DNA-directed RNA polymerase III subunit RPC5 (POLR3E) in Homo sapiens [Q9NVU0] (entries 1 to 172 of 344)

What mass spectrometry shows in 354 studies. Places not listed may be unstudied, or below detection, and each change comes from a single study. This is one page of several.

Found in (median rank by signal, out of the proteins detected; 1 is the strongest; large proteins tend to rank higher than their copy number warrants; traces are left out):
D283 Med cells; #1100 of 9600 (1 study)
SK-BR-3 cells; #1100 of 5600 (1 study)
cultured breast cell line; #1300 of 6900 (1 study)
JJN-3 cells; #1600 of 8400 (1 study)
MDA-MB-231-LM2 cells; #1500 of 5600 (1 study)
NCI-H929 cells; #2000 of 8500 (1 study)
SCaBER cells; #1700 of 5400 (1 study)
VL-17A cells; #1900 of 6100 (1 study)
MDA-MB-468 cells; #2300 of 8200 (2 studies, 1700 to 2800)
NALM-6 cells; #2400 of 8100 (1 study)
OCI-Ly1 cells; #2400 of 7900 (1 study)
LP-1 cells; #2500 of 8100 (1 study)
foreskin fibroblasts; #2800 of 9000 (1 study)
germinal vesicle oocytes; #2400 of 6000 (1 study)
NCI-H1568 cells; #2600 of 7200 (1 study)
MD55A3 cells; #2700 of 7700 (1 study)
Ramos cells; #2600 of 6700 (2 studies, 2500 to 2700)
melanoma cells; #2800 of 7400 (1 study)
OPM-2 cells; #2900 of 8100 (1 study)
RC-K8 cells; #2900 of 7800 (1 study)
K562 cells; #2800 of 6900 (17 studies, middle half 2600 to 3400)
cancer cell lines; #2900 of 7300 (1 study)
T47D cells; #2600 of 5700 (2 studies, 1200 to 4100)
2-cell embryo; #2700 of 6100 (1 study)
TEX cells; #2900 of 6800 (1 study)
iPS cells; #3100 of 7100 (2 studies, 3000 to 3200)
UT-7 cells; #2800 of 5900 (1 study)
MCF7 and T47D cells; #3100 of 7400 (1 study)
hESC-derived organoids; #3100 of 7200 (1 study)
HUVEC; #3500 of 8900 (2 studies, 3300 to 3700)
HepG2 cells; #3300 of 7700 (13 studies, middle half 3100 to 4200)
DLD-1 cells; #3500 of 8900 (3 studies, 2100 to 4500)
1321N1 cells; #3900 of 11000 (1 study)
SUM159PT cells; #3000 of 6400 (3 studies, 1400 to 3100)
lymphoma cell lines; #3600 of 9100 (1 study)
LS180 cells; #3900 of 11000 (1 study)
H460 cells; #3000 of 6500 (1 study)
A375 cells; #3200 of 7100 (6 studies, 1800 to 3700)
HEK293T cells; #3000 of 6300 (27 studies, middle half 2600 to 3700)
KM12SM cells; #3100 of 6700 (1 study)
HCCLM3 cells; #2900 of 5800 (1 study)
mammary epithelial and breast cancer cell lines; #2500 of 4300 (1 study)
N/TERT-1 keratinocytes; #3200 of 6900 (1 study)
HEK293 cells; #3300 of 7100 (29 studies, middle half 2800 to 3800)
WM239A cells; #3300 of 7200 (1 study)
SW620 cells; #3300 of 7300 (2 studies, 3200 to 3500)
HT-1080 cells; #3600 of 8500 (2 studies, 3400 to 3800)
cervical squamous cell carcinoma cells; #3200 of 6300 (1 study)
HFFF-TERT fibroblasts (Homo sapiens with Human betaherpesvirus 5); #3500 of 7800 (1 study)
prostate cancer cells; #3900 of 9600 (1 study)
embryonic stem cells; #3600 of 8100 (4 studies, 1600 to 4300)
293T cells (Homo sapiens with Severe acute respiratory syndrome coronavirus 2); #3500 of 7600 (1 study)
urothelial cells; #3500 of 7500 (1 study)
brain endothelial cells; #3800 of 8500 (1 study)
SET-2 cells; #3100 of 5900 (1 study)
induced pluripotent stem cells; #3600 of 7800 (11 studies, middle half 3300 to 4100)
PL-21 cells; #3100 of 5700 (1 study)
RKO cells; #3300 of 6500 (4 studies, 2900 to 5000)
293T cells; #3600 of 7600 (1 study)
osteosarcoma cells; #3500 of 7100 (1 study)
MM.1S cells; #3400 of 7000 (3 studies, 2300 to 4200)
HaCaT cells; #3800 of 8400 (3 studies, 3200 to 4200)
SEM cells; #3700 of 8100 (1 study)
aortic endothelial cells; #3800 of 8600 (1 study)
MOLM-13 cells; #3600 of 7600 (2 studies, 3500 to 3700)
MOLT-4 cells; #2900 of 5000 (1 study)
22Rv1 cells; #3200 of 5900 (2 studies, 3000 to 3400)
bone marrow plasma cells; #3200 of 5900 (1 study)
MCF-7 cells; #3600 of 7600 (12 studies, middle half 3400 to 3900)
OVCAR-3 cells; #3900 of 8700 (2 studies, 3200 to 4600)
HaCaT cells (Homo sapiens with Human alphaherpesvirus 1); #3200 of 5800 (1 study)
LS1034 cells; #3700 of 7900 (1 study)
MV4-11 cells; #3600 of 7400 (3 studies, 3100 to 3700)
LM3 cells; #3000 of 5300 (1 study)
urothelial cells (Homo sapiens with BK polyomavirus); #3600 of 7500 (1 study)
A431 cells; #3700 of 8000 (2 studies, 3200 to 4300)
Flp-In T-REx 293 cells; #3800 of 8300 (1 study)
bladder cancer cell lines; #2900 of 4900 (1 study)
skin tumor; #3400 of 6500 (1 study)
stem cell-derived cerebral organoids; #3200 of 5600 (1 study)
MAST109 cells; #4000 of 8700 (1 study)
SH-SY5Y cells; #3800 of 8000 (10 studies, middle half 3500 to 4600)
U2OS cells; #3700 of 7400 (5 studies, 3400 to 4500)
fibroblasts (Homo sapiens with Murine respirovirus); #3700 of 7300 (1 study)
Mast97 cells; #4000 of 8700 (1 study)
LNCaP cells; #3500 of 6600 (3 studies, 3200 to 3800)
RS4;11 cells; #3300 of 5800 (1 study)
MEG-01 cells; #3700 of 7400 (1 study)
U-937 cells; #3400 of 6100 (4 studies, 810 to 3900)
KCNR cells; #4000 of 8700 (1 study)
Caco-2 cells (Homo sapiens with Severe acute respiratory syndrome coronavirus 2); #3100 of 5200 (1 study)
SK-MEL-28 cells; #4500 of 11000 (1 study)
NB1 cells; #3900 of 8300 (2 studies, 3200 to 4600)
KBM-7 cells; #3800 of 7500 (1 study)
A549 cells (Homo sapiens with Simian adenovirus Y25 with Severe acute respiratory syndrome coronavirus 2); #3500 of 6400 (1 study)
giant cell tumor of bone cells; #3700 of 7000 (1 study)
HCT116 cells; #3700 of 7100 (12 studies, middle half 3300 to 4400)
NT2-D1 cells; #3000 of 4800 (1 study)
Jurkat cells; #3800 of 7500 (9 studies, middle half 3300 to 4500)
PSN1 cells; #4100 of 8900 (1 study)
HL-60 cells; #3300 of 5800 (2 studies, 3200 to 3400)
QBI-293 cells; #3700 of 7000 (1 study)
A549 cells (Homo sapiens with Human adenovirus C serotype 5); #3300 of 5600 (1 study)
mesangial cells; #3600 of 6800 (1 study)
Huh7 cells (Homo sapiens with Severe acute respiratory syndrome coronavirus 2); #3900 of 7600 (1 study)
Flp-In 293 cells; #3900 of 7700 (1 study)
Merkel cell carcinoma xenograft tumor (Homo sapiens with Mus musculus); #4600 of 11000 (1 study)
KG-1a cells; #3400 of 6000 (1 study)
SW480 cells; #4000 of 7900 (5 studies, 2900 to 5500)
SK-MEL-147 cells; #4000 of 8000 (1 study)
T-ALL cells; #3900 of 7500 (1 study)
HEL92.1.7 cells; #3400 of 5800 (1 study)
HEK293 Flp-In cells; #4100 of 8400 (1 study)
PLB-985 cells; #3500 of 5900 (1 study)
KM12L4a cells; #3400 of 5600 (1 study)
PC-3 cells; #4100 of 8300 (2 studies, 3800 to 4400)
GSC456 glioblastoma stem cells; #3800 of 7000 (1 study)
MCF10A cells; #3800 of 7200 (5 studies, 960 to 4300)
KM12C cells; #3700 of 6800 (1 study)
trophectoderm-like cells; #4200 of 8600 (1 study)
KG-1 cells; #3500 of 6000 (1 study)
lung endothelial cells; #4200 of 8500 (1 study)
fibroblasts (Homo sapiens with Human betaherpesvirus 5); #3800 of 6900 (1 study)
mesenchymal stem cells; #3800 of 6900 (2 studies, 3100 to 4500)
MDA-MB-231 cells; #4200 of 8500 (6 studies, 1400 to 5700)
colorectal cancer organoids; #3700 of 6400 (1 study)
HEL cells; #3400 of 5500 (1 study)
gastric cancer cell lines; #4000 of 7500 (1 study)
SIG-M5 cells; #3500 of 5800 (1 study)
Calu-3 cells (Homo sapiens with Severe acute respiratory syndrome coronavirus 2); #4000 of 7400 (1 study)
lentoid bodies; #4300 of 8700 (1 study)
TIG-3 cells; #3800 of 6700 (1 study)
CD34+ hematopoietic stem/progenitor cells; #3900 of 7000 (1 study)
iPSC-derived neuronal cells; #4100 of 7600 (1 study)
MEL202 R625G-DEG cells; #4200 of 7900 (1 study)
A2780 cells; #4100 of 7600 (2 studies, 2900 to 5200)
iPSC-derived cardiomyocytes; #4400 of 8600 (2 studies, 3200 to 5500)
GP2d cells; #3700 of 6200 (1 study)
HAP1 cells; #4000 of 7100 (10 studies, middle half 3200 to 4200)
liver endothelial cells; #4300 of 8400 (1 study)
JeKo-1 cells; #3500 of 5500 (1 study)
A673 cells; #3800 of 6300 (1 study)
cardiac endothelial cells; #4300 of 8400 (1 study)
renal proximal tubular epithelial cells; #4100 of 7500 (1 study)
SNU-C5 cells (Homo sapiens with Escherichia coli); #4500 of 9100 (1 study)
NCI-H2030 cells; #4200 of 7900 (1 study)
EOL-1 cells; #3600 of 5900 (1 study)
H441 cells; #4200 of 7700 (2 studies, 3100 to 5300)
kidney endothelial cells; #4400 of 8500 (1 study)
U1 cells (Homo sapiens with Human immunodeficiency virus 1); #3800 of 6400 (1 study)
K029A cells; #3900 of 6600 (1 study)
bone marrow mesenchymal stem cells; #4000 of 7100 (1 study)
A375R cells; #3600 of 5600 (1 study)
BT-474 cells; #3700 of 6100 (3 studies, 1000 to 3900)
EBC-1 cells; #4000 of 7100 (1 study)
SNU-C5 cells; #4300 of 8000 (1 study)
OECM-1 cells; #3900 of 6700 (1 study)
OCI-AML3 cells; #3700 of 6000 (1 study)
glioblastoma cells; #4100 of 7200 (1 study)
MM6 cells; #3700 of 5900 (1 study)
renal proximal tubular epithelial cells (Homo sapiens with BK polyomavirus); #4200 of 7500 (1 study)
THP-1 cells; #3800 of 6000 (3 studies, 2900 to 4700)
naive T cells; #3600 of 5400 (1 study)
A549-ACE2 cells (Homo sapiens with Severe acute respiratory syndrome coronavirus 2); #3700 of 5700 (2 studies, 3100 to 4300)
HEK293T cells (Homo sapiens with Severe acute respiratory syndrome coronavirus 2); #3500 of 5200 (1 study)
SK-N-BE(2) cells; #4000 of 6800 (2 studies, 3900 to 4100)
NCI-H660 cells; #4700 of 9500 (1 study)
OCI-AML2 cells; #3800 of 6100 (1 study)
SKM-1 cells; #3800 of 6000 (1 study)
A549-ACE2 cells; #3700 of 5700 (2 studies, 3100 to 4400)
SD-1 cells; #3700 of 5700 (1 study)
iPSC-derived macrophages; #4700 of 9100 (1 study)